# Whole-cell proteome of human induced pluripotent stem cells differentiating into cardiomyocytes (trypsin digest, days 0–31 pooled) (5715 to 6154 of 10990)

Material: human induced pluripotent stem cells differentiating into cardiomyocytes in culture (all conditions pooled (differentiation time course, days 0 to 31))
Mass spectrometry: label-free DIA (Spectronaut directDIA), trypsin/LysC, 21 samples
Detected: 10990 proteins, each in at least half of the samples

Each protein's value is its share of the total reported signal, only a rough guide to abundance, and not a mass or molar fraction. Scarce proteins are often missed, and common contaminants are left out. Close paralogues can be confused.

gene name	protein	abundance (ppm)
YAF2	YY1-associated factor 2	13
ARAP3	Arf-GAP with Rho-GAP domain, ANK repeat and PH domain-containing protein 3	13
COA1	Cytochrome c oxidase assembly factor 1 homolog	13
NCEH1	Neutral cholesterol ester hydrolase 1	13
HBP1	HMG box-containing protein 1	13
RAB39B	Ras-related protein Rab-39B	13
DNAJB9	DnaJ homolog subfamily B member 9	13
QSOX1	Sulfhydryl oxidase 1	13
ZNG1B	Zinc-regulated GTPase metalloprotein activator 1B	13
SLC2A13	Proton myo-inositol cotransporter	13
TRIM56	E3 ubiquitin-protein ligase TRIM56	13
CABLES1	CDK5 and ABL1 enzyme substrate 1	13
ARL2BP	ADP-ribosylation factor-like protein 2-binding protein	13
DAP	Death-associated protein 1	13
GLI2	Zinc finger protein GLI2	13
ZMYND8	MYND-type zinc finger-containing chromatin reader ZMYND8	13
MSTRG.23406.9_3		13
KMT2A	Histone-lysine N-methyltransferase 2A	13
P4HTM	Transmembrane prolyl 4-hydroxylase	13
ENST00000507366_5		13
SLC6A6	Sodium- and chloride-dependent taurine transporter	13
TUBGCP6	Gamma-tubulin complex component 6	13
WDR54	WD repeat-containing protein 54	13
PIAS1	E3 SUMO-protein ligase PIAS1	13
DAB2IP	Disabled homolog 2-interacting protein	13
UVSSA	UV-stimulated scaffold protein A	13
RABGAP1	Rab GTPase-activating protein 1	13
SCLT1	Sodium channel and clathrin linker 1	13
APTX	Aprataxin	13
ELN	Elastin	13
SFXN5	Sideroflexin-5	13
HOOK3	Protein Hook homolog 3	13
RECQL5	ATP-dependent DNA helicase Q5	13
POLR2K	DNA-directed RNA polymerases I, II, and III subunit RPABC4	13
MSTRG.255.2_1		13
RNPEPL1	Aminopeptidase RNPEPL1	13
CCBE1	Collagen and calcium-binding EGF domain-containing protein 1	13
AFG1L	AFG1-like ATPase	13
DHX34	Probable ATP-dependent RNA helicase DHX34	13
ZNF146	Zinc finger protein OZF	13
MTERF3	Transcription termination factor 3, mitochondrial	13
PRKAA2	5'-AMP-activated protein kinase catalytic subunit alpha-2	13
EGFLAM	Pikachurin	13
STK4	Serine/threonine-protein kinase 4	13
LAPTM4B	Lysosomal-associated transmembrane protein 4B	13
SLC67A1	Solute carrier family 67 member A1	13
MZT1	Mitotic-spindle organizing protein 1	13
BCAS3	BCAS3 microtubule associated cell migration factor	13
EML2	Echinoderm microtubule-associated protein-like 2	13
WDR62	WD repeat-containing protein 62	13
OSBPL2	Oxysterol-binding protein-related protein 2	13
MTMR9	Myotubularin-related protein 9	13
ENST00000395066_15		13
RAB3C	Ras-related protein Rab-3C	13
TRAF4	TNF receptor-associated factor 4	13
CIAO2A	Cytosolic iron-sulfur assembly component 2A	13
SIN3B	Paired amphipathic helix protein Sin3b	13
SPICE1	Spindle and centriole-associated protein 1	13
LGR4	Leucine-rich repeat-containing G-protein coupled receptor 4	13
TRAPPC10	Trafficking protein particle complex subunit 10	13
RUFY3	Protein RUFY3	13
MIEF2	Mitochondrial dynamics protein MID49	13
CCDC61	Centrosomal protein CCDC61	13
SRR	Serine racemase	13
LMCD1	LIM and cysteine-rich domains protein 1	13
CAMSAP1	Calmodulin-regulated spectrin-associated protein 1	13
POLE2	DNA polymerase epsilon subunit 2	13
PCDHB8	Protocadherin beta-8	13
ABL1	Tyrosine-protein kinase ABL1	13
PPP4R3B	Serine/threonine-protein phosphatase 4 regulatory subunit 3B	13
ENST00000415278_1		13
UBL7	Ubiquitin-like protein 7	13
RABEP2	Rab GTPase-binding effector protein 2	13
SLC39A8	Metal cation symporter ZIP8	13
ADAMTS1	A disintegrin and metalloproteinase with thrombospondin motifs 1	13
JPH1	Junctophilin-1	13
NEO1	Neogenin	13
CKMT2	Creatine kinase S-type, mitochondrial	13
CARD19	Caspase recruitment domain-containing protein 19	13
R3HCC1L	R3H domain and coiled-coil containing 1 like	13
MCRS1	Microspherule protein 1	13
GATA3	Trans-acting T-cell-specific transcription factor GATA-3	13
SLC25A29	Mitochondrial basic amino acids transporter	13
SMG7	Nonsense-mediated mRNA decay factor	13
EOGT	EGF domain-specific O-linked N-acetylglucosamine transferase	13
IFT140	Intraflagellar transport protein 140 homolog	13
NR2C2	Nuclear receptor subfamily 2 group C member 2	13
OGFOD3	2-oxoglutarate and iron-dependent oxygenase domain-containing protein 3	13
PAPOLG	Poly(A) polymerase gamma	13
MEA1	Male-enhanced antigen 1	13
ST6GAL1	Beta-galactoside alpha-2,6-sialyltransferase 1	13
DDA1	DET1- and DDB1-associated protein 1	13
AKT2	RAC-beta serine/threonine-protein kinase	12
C14orf119	Uncharacterized protein C14orf119	12
MXRA8	Matrix remodeling-associated protein 8	12
CCDC22	Coiled-coil domain-containing protein 22	12
RABL2A/RABL2B	Rab-like protein 2A	12
DENND2B	DENN domain-containing protein 2B	12
LSM14B	Protein LSM14 homolog B	12
WNT5B	Protein Wnt-5b	12
CADPS	Calcium-dependent secretion activator 1	12
HOMEZ	Homeobox and leucine zipper protein Homez	12
TRMT61A	tRNA (adenine(58)-N(1))-methyltransferase catalytic subunit TRMT61A	12
MATK	Megakaryocyte-associated tyrosine-protein kinase	12
USP42	Ubiquitin carboxyl-terminal hydrolase 42	12
PIP5K1C	Phosphatidylinositol-4-phosphate 5-kinase type 1 gamma	12
PLD1	Phospholipase D1	12
TRMT2A	tRNA (uracil-5-)-methyltransferase homolog A	12
ZFP36L2	mRNA decay activator protein ZFP36L2	12
CDC26	Anaphase-promoting complex subunit CDC26	12
TMEM35A	Novel acetylcholine receptor chaperone	12
SOAT1	Sterol O-acyltransferase 1	12
ARL5B	ADP-ribosylation factor-like protein 5B	12
EEF1AKMT2	EEF1A lysine methyltransferase 2	12
GRAMD4	GRAM domain-containing protein 4	12
USE1	Vesicle transport protein USE1	12
MARVELD1	MARVEL domain-containing protein 1	12
PLXNB1	Plexin-B1	12
EPDR1	Mammalian ependymin-related protein 1	12
KHDC4	KH homology domain-containing protein 4	12
ZNHIT2	Zinc finger HIT domain-containing protein 2	12
ITSN2	Intersectin-2	12
KIF14	Kinesin-like protein KIF14	12
WNT3	Proto-oncogene Wnt-3	12
C19orf25	UPF0449 protein C19orf25	12
THAP12	52 kDa repressor of the inhibitor of the protein kinase	12
CPS1	Carbamoyl-phosphate synthase [ammonia], mitochondrial	12
CCDC152	Coiled-coil domain-containing protein 152	12
CMC4	Cx9C motif-containing protein 4	12
NKX2-2	Homeobox protein Nkx-2.2	12
TTF1	Transcription termination factor 1	12
TRAFD1	TRAF-type zinc finger domain-containing protein 1	12
LDOC1	Protein LDOC1	12
DTNB	Dystrobrevin	12
SAV1	Protein salvador homolog 1	12
SCOC	Short coiled-coil protein	12
ATF7	Cyclic AMP-dependent transcription factor ATF-7	12
KIF13B	Kinesin-like protein KIF13B	12
FRRS1	Ferric-chelate reductase 1	12
FAM83H	Protein FAM83H	12
SESTD1	SEC14 domain and spectrin repeat-containing protein 1	12
PLEKHM2	Pleckstrin homology domain-containing family M member 2	12
STK38	Serine/threonine-protein kinase 38	12
RIOK2	Serine/threonine-protein kinase RIO2	12
MBNL2	Muscleblind like splicing regulator 2	12
DCLK1	Serine/threonine-protein kinase DCLK1	12
ZFY	Zinc finger Y-chromosomal protein	12
FN3KRP	Ketosamine-3-kinase	12
ARID4B	AT-rich interactive domain-containing protein 4B	12
FAM210B	Protein FAM210B, mitochondrial	12
TBC1D20	TBC1 domain family member 20	12
PHLDB1	Pleckstrin homology-like domain family B member 1	12
PYGO2	Pygopus homolog 2	12
LIMD1	LIM domain-containing protein 1	12
COL11A1	Collagen alpha-1(XI) chain	12
PREX1	Phosphatidylinositol 3,4,5-trisphosphate-dependent Rac exchanger 1 protein	12
SLC1A3	Excitatory amino acid transporter 1	12
UXT	Protein UXT	12
AMACR	Alpha-methylacyl-CoA racemase	12
OTULIN	Ubiquitin thioesterase otulin	12
GTF2H3	General transcription factor IIH subunit 3	12
AFAP1	Actin filament-associated protein 1	12
FHIP2B	FHF complex subunit HOOK-interacting protein 2B	12
ACBD6	Acyl-CoA-binding domain-containing protein 6	12
CRYZL1	Quinone oxidoreductase-like protein 1	12
SLC25A15	Mitochondrial ornithine transporter 1	12
ENST00000675117_10		12
ZBTB33	Transcriptional regulator Kaiso	12
FHIP2A	FHF complex subunit HOOK interacting protein 2A	12
ATP2B2	Plasma membrane calcium-transporting ATPase 2	12
AMHR2	Anti-Muellerian hormone type-2 receptor	12
SNX33	Sorting nexin-33	12
EAPP	E2F-associated phosphoprotein	12
ZNF646	Zinc finger protein 646	12
CHTF8	Chromosome transmission fidelity protein 8 homolog	12
PRKD3	Serine/threonine-protein kinase D3	12
EPS8L2	Epidermal growth factor receptor kinase substrate 8-like protein 2	12
MIEF1	Mitochondrial dynamics protein MIEF1	12
NCOA2	Nuclear receptor coactivator 2	12
RILPL1	RILP-like protein 1	12
INSR	Insulin receptor	12
UNC13B	Unc-13 homolog B	12
TBP	TATA-box-binding protein	12
SMG9	Nonsense-mediated mRNA decay factor SMG9	12
MSTRG.34002.5_9		12
OSBPL3	Oxysterol-binding protein-related protein 3	12
FBXW9	F-box/WD repeat-containing protein 9	12
ASAP1	Arf-GAP with SH3 domain, ANK repeat and PH domain-containing protein 1	12
DOHH	Deoxyhypusine hydroxylase	12
PHF20L1	PHD finger protein 20-like protein 1	12
PROSER1	Proline and serine-rich protein 1	12
HIGD2A	HIG1 domain family member 2A, mitochondrial	12
NAV2	Neuron navigator 2	12
CDK11A	Cyclin-dependent kinase 11A	12
TMEM87B	Transmembrane protein 87B	12
GNB1L	Guanine nucleotide-binding protein subunit beta-like protein 1	12
IFT80	Intraflagellar transport protein 80 homolog	12
PCDHB2	Protocadherin beta-2	12
MTRFR	Mitochondrial translation release factor in rescue	12
ANAPC10	Anaphase-promoting complex subunit 10	12
ALKBH1	Nucleic acid dioxygenase ALKBH1	12
SSH3	Protein phosphatase Slingshot homolog 3	12
RNF169	E3 ubiquitin-protein ligase RNF169	12
PAAT	ATPase PAAT	12
C17orf75	Protein Njmu-R1	12
CDCA2	Cell division cycle-associated protein 2	12
ERF	ETS domain-containing transcription factor ERF	12
MKRN1	E3 ubiquitin-protein ligase makorin-1	12
ARL14EP	ARL14 effector protein	12
SERAC1	Protein SERAC1	12
ENST00000514975_4		12
LRP4	Low-density lipoprotein receptor-related protein 4	12
HEATR5B	HEAT repeat-containing protein 5B	12
CLK2	dual-specificity kinase	12
LRRC8D	Volume-regulated anion channel subunit LRRC8D	12
FLCN	Folliculin	12
PIGO	GPI ethanolamine phosphate transferase 3, catalytic subunit	12
ZSCAN21	Zinc finger and SCAN domain-containing protein 21	12
CCDC28A	Coiled-coil domain-containing protein 28A	12
OXLD1	Oxidoreductase-like domain-containing protein 1	12
XYLT2	Xylosyltransferase 2	12
TUBGCP4	Gamma-tubulin complex component 4	12
GLT8D1	Glycosyltransferase 8 domain-containing protein 1	12
CMTM3	CKLF-like MARVEL transmembrane domain-containing protein 3	12
ELP5	Elongator complex protein 5	12
RAB39A	Ras-related protein Rab-39A	12
FOXC1	Forkhead box protein C1	12
ATAD5	ATPase family AAA domain-containing protein 5	12
VAT1L	Synaptic vesicle membrane protein VAT-1 homolog-like	12
KLHL13	Kelch-like protein 13	12
TBC1D22A	TBC1 domain family member 22A	12
SIPA1L3	Signal-induced proliferation-associated 1-like protein 3	12
PMS2	Mismatch repair endonuclease PMS2	12
DHRS11	Dehydrogenase/reductase SDR family member 11	12
SLC30A6	Zinc transporter 6	12
PDK2	[Pyruvate dehydrogenase (acetyl-transferring)] kinase isozyme 2, mitochondrial	12
ESRP2	Epithelial splicing regulatory protein 2	12
MED13L	Mediator of RNA polymerase II transcription subunit 13-like	12
N4BP1	NEDD4-binding protein 1	12
BCL2L12	Bcl-2-like protein 12	12
COMMD4	COMM domain-containing protein 4	12
WDR91	WD repeat-containing protein 91	12
CACTIN	Splicing factor Cactin	12
HMMR	Hyaluronan mediated motility receptor	12
WDR6	tRNA (34-2'-O)-methyltransferase regulator WDR6	12
ALMS1	Centrosome-associated protein ALMS1	12
TRPM7	Transient receptor potential cation channel subfamily M member 7	12
DIPK1B	Divergent protein kinase domain 1B	12
THG1L	Probable tRNA(His) guanylyltransferase	12
ZNF738	Zinc finger protein 738	12
TSPAN3	Tetraspanin-3	12
PRSS23	Serine protease 23	12
HECTD3	E3 ubiquitin-protein ligase HECTD3	12
VPS13B	Intermembrane lipid transfer protein VPS13B	12
TSEN54	tRNA-splicing endonuclease subunit Sen54	12
MELTF	Melanotransferrin	12
CENPB	Major centromere autoantigen B	12
RAB3D	Ras-related protein Rab-3D	12
WIPI2	WD repeat domain phosphoinositide-interacting protein 2	12
STON1	Stonin-1	12
USP25	Ubiquitin carboxyl-terminal hydrolase 25	12
COX15	Heme A synthase COX15	12
DENND4A	C-myc promoter-binding protein	12
IGSF8	Immunoglobulin superfamily member 8	12
HOOK1	Protein Hook homolog 1	12
TTF2	Transcription termination factor 2	12
TPD52L1	Tumor protein D53	12
CRLF1	Cytokine receptor-like factor 1	12
ESRRA	Steroid hormone receptor ERR1	12
POLR1H	DNA-directed RNA polymerase I subunit RPA12	12
PARL	Presenilin-associated rhomboid-like protein, mitochondrial	12
HAUS3	HAUS augmin-like complex subunit 3	12
DHRS13	Dehydrogenase/reductase SDR family member 13	12
TTC5	Tetratricopeptide repeat protein 5	12
RUNDC1	RUN domain-containing protein 1	12
MACO1	Macoilin	12
ADGRL3	Adhesion G protein-coupled receptor L3	12
CHST11	Carbohydrate sulfotransferase 11	11
CIC	Protein capicua homolog	11
PPP1R1A	Protein phosphatase 1 regulatory subunit 1A	11
RSBN1L	Lysine-specific demethylase RSBN1L	11
ING3	Inhibitor of growth protein 3	11
CRTC1	CREB-regulated transcription coactivator 1	11
KATNA1	Katanin p60 ATPase-containing subunit A1	11
UBIAD1	UbiA prenyltransferase domain-containing protein 1	11
CASTOR2	Cytosolic arginine sensor for mTORC1 subunit 2	11
CLDN3	Claudin-3	11
SLC15A4	Solute carrier family 15 member 4	11
FGFBP3	Fibroblast growth factor-binding protein 3	11
FSD1	Fibronectin type III and SPRY domain-containing protein 1	11
NRDE2	Nuclear exosome regulator NRDE2	11
GK	Glycerol kinase	11
SPIN3	Spindlin-3	11
DNAAF10	Dynein axonemal assembly factor 10	11
PTPRM	Receptor-type tyrosine-protein phosphatase mu	11
GALT	Galactose-1-phosphate uridylyltransferase	11
TERF1	Telomeric repeat-binding factor 1	11
LRCH1	Leucine-rich repeat and calponin homology domain-containing protein 1	11
ZFP62	Zinc finger protein 62 homolog	11
TADA3	Transcriptional adapter 3	11
UBR2	E3 ubiquitin-protein ligase UBR2	11
PLPP1	Phospholipid phosphatase 1	11
USP34	Ubiquitin carboxyl-terminal hydrolase 34	11
RNPC3	RNA-binding region-containing protein 3	11
CAMK1	Calcium/calmodulin-dependent protein kinase type 1	11
POLR2M	DNA-directed RNA polymerase II subunit GRINL1A, isoforms 4/5	11
NSRP1	Nuclear speckle splicing regulatory protein 1	11
HIVEP2	Transcription factor HIVEP2	11
DROSHA	Ribonuclease 3	11
PEAK1	Inactive tyrosine-protein kinase PEAK1	11
ARHGEF12	Rho guanine nucleotide exchange factor 12	11
PBK	Lymphokine-activated killer T-cell-originated protein kinase	11
HELZ	Probable helicase with zinc finger domain	11
LIG4	DNA ligase 4	11
NAT9	Alpha/beta-tubulin-N-acetyltransferase 9	11
VPS26C	Vacuolar protein sorting-associated protein 26C	11
LDB1	LIM domain-binding protein 1	11
TDP1	Tyrosyl-DNA phosphodiesterase 1	11
COLEC12	Collectin-12	11
FYCO1	FYVE and coiled-coil domain-containing protein 1	11
TCIRG1	V-type proton ATPase 116 kDa subunit a 3	11
CDC42EP3	Cdc42 effector protein 3	11
EAF1	ELL-associated factor 1	11
SYNRG	Synergin gamma	11
ZBTB25	Zinc finger and BTB domain-containing protein 25	11
CDK17	Cyclin-dependent kinase 17	11
LRIF1	Ligand-dependent nuclear receptor-interacting factor 1	11
KEAP1	Kelch-like ECH-associated protein 1	11
ACP3	Prostatic acid phosphatase	11
RNF31	E3 ubiquitin-protein ligase RNF31	11
UST	Uronyl 2-sulfotransferase	11
SERPING1	Plasma protease C1 inhibitor	11
SLC4A2	Anion exchange protein 2	11
CAND2	Cullin-associated NEDD8-dissociated protein 2	11
IFT88	Intraflagellar transport protein 88 homolog	11
ALKBH2	DNA oxidative demethylase ALKBH2	11
PCDHB15	Protocadherin beta-15	11
EMILIN3	EMILIN-3	11
STK25	Serine/threonine-protein kinase 25	11
GXYLT1	Glucoside xylosyltransferase 1	11
CEP78	Centrosomal protein of 78 kDa	11
UBE2J1	Ubiquitin-conjugating enzyme E2 J1	11
ABCB8	Mitochondrial potassium channel ATP-binding subunit	11
HMBOX1	Homeobox-containing protein 1	11
PMM1	Phosphomannomutase 1	11
MSL2	E3 ubiquitin-protein ligase MSL2	11
FCHO2	F-BAR domain only protein 2	11
RELL1	RELT-like protein 1	11
MRTFA	Myocardin related transcription factor A	11
GPN1	GPN-loop GTPase 1	11
BECN1	Beclin-1	11
KDM1B	Lysine-specific histone demethylase 2	11
MTMR12	Myotubularin-related protein 12	11
SMG5	Nonsense-mediated mRNA decay factor SMG5	11
FAM83G	Protein FAM83G	11
HSF1	Heat shock transcription factor 1	11
BAG1	BAG family molecular chaperone regulator 1	11
PGAM2	Phosphoglycerate mutase 2	11
GDF3	Growth/differentiation factor 3	11
GPATCH1	G patch domain-containing protein 1	11
CHCHD7	Coiled-coil-helix-coiled-coil-helix domain-containing protein 7	11
KIAA1191	Putative monooxygenase p33MONOX	11
COL13A1	Collagen type XIII alpha 1 chain	11
BPGM	Bisphosphoglycerate mutase	11
ING1	Inhibitor of growth protein 1	11
CCNYL1	Cyclin-Y-like protein 1	11
GLTP	Glycolipid transfer protein	11
DECR2	Peroxisomal 2,4-dienoyl-CoA reductase [(3E)-enoyl-CoA-producing]	11
IKBKG	NF-kappa-B essential modulator	11
ABCC5	ATP-binding cassette sub-family C member 5	11
A0A088AWK7	KRAB domain-containing protein	11
PLEKHA1	Pleckstrin homology domain containing A1	11
CNNM4	Metal transporter CNNM4	11
TSC22D4	TSC22 domain family protein 4	11
SMARCAL1	SWI/SNF-related matrix-associated actin-dependent regulator of chromatin subfamily A-like protein 1	11
LRIG1	Leucine-rich repeats and immunoglobulin-like domains protein 1	11
NCOA4	Nuclear receptor coactivator 4	11
PROS1	Vitamin K-dependent protein S	11
MAPK8IP3	C-Jun-amino-terminal kinase-interacting protein 3	11
ZBED1	E3 SUMO-protein ligase ZBED1	11
SECISBP2	Selenocysteine insertion sequence-binding protein 2	11
APOD	Apolipoprotein D	11
PAN2	PAN2-PAN3 deadenylation complex catalytic subunit PAN2	11
WNK3	Serine/threonine-protein kinase WNK3	11
ENST00000497294_15		11
AK6	Adenylate kinase isoenzyme 6	11
B3GLCT	Beta-1,3-glucosyltransferase	11
DDB2	DNA damage-binding protein 2	11
LEFTY1	Left-right determination factor 1	11
PITPNM1	Membrane-associated phosphatidylinositol transfer protein 1	11
MSTRG.6425.3_11		11
RAD51AP1	RAD51-associated protein 1	11
A0A994J5H4	Centrosomal protein 43	11
SUGCT	Succinyl-CoA:glutarate CoA-transferase	11
USP46	Ubiquitin carboxyl-terminal hydrolase 46	11
WDTC1	WD and tetratricopeptide repeats protein 1	11
GET1	Guided entry of tail-anchored proteins factor 1	11
IRS4	Insulin receptor substrate 4	11
CHST6	Carbohydrate sulfotransferase 6	11
TLK2	Serine/threonine-protein kinase tousled-like 2	11
SETMAR	Histone-lysine N-methyltransferase SETMAR	11
KANSL1	KAT8 regulatory NSL complex subunit 1	11
SIRT6	NAD-dependent protein deacylase sirtuin-6	11
GON7	EKC/KEOPS complex subunit GON7	11
CCDC117	Coiled-coil domain-containing protein 117	11
ASDURF	ASNSD1 upstream open reading frame protein	11
SLC35A2	UDP-galactose translocator	11
RETSAT	All-trans-retinol 13,14-reductase	11
LDLR	Low-density lipoprotein receptor	11
TMEM230	Transmembrane protein 230	11
USP33	Ubiquitin carboxyl-terminal hydrolase 33	11
MRTFB	Myocardin-related transcription factor B	11
UBAP1	Ubiquitin-associated protein 1	11
RABEP1	Rab GTPase-binding effector protein 1	11
AGO3	Protein argonaute-3	11
KIF3A	Kinesin-like protein KIF3A	11
MKLN1	Muskelin	11
FKRP	Ribitol 5-phosphate transferase FKRP	11
KMT5C	Histone-lysine N-methyltransferase KMT5C	11
ACAD11	Acyl-CoA dehydrogenase family member 11	11
ZCCHC4	rRNA N(6)-adenosine-methyltransferase ZCCHC4	11
UGT8	2-hydroxyacylsphingosine 1-beta-galactosyltransferase	11
ELP4	Elongator complex protein 4	11
ZBTB12	Zinc finger and BTB domain-containing protein 12	11
RPP40	Ribonuclease P protein subunit p40	11
PGGT1B	Geranylgeranyl transferase type-1 subunit beta	11
SNX19	Sorting nexin-19	11
TRIM32	E3 ubiquitin-protein ligase TRIM32	11
KAT14	Cysteine-rich protein 2-binding protein	11
USP16	Ubiquitin carboxyl-terminal hydrolase 16	11
PNPO	Pyridoxine-5'-phosphate oxidase	11
TTC14	Tetratricopeptide repeat protein 14	11
MOCS1	Molybdenum cofactor biosynthesis protein 1	11
SKP2	S-phase kinase-associated protein 2	11
MFSD5	Molybdate-anion transporter	11
PKN3	Serine/threonine-protein kinase N3	11
ACVR2B	Activin receptor type-2B	11
PROM1	Prominin-1	11
COX18	Cytochrome c oxidase assembly protein COX18, mitochondrial	11
RBFA	Putative ribosome-binding factor A, mitochondrial	11